**DG 18:3_20:0**

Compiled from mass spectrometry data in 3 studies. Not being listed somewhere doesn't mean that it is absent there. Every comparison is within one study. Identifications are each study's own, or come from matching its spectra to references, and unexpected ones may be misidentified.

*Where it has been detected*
- fruit (Fragaria x ananassa) [1 study]
- liver (Mus musculus) [1 study]
- liver tumor (Mus musculus) [1 study]
- leaf (Ocimum basilicum) [1 study]
- fruit (Solanum lycopersicum) [1 study]

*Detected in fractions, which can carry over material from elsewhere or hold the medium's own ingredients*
- SH-SY5Y cells, endolysosomes (Homo sapiens) [1 study]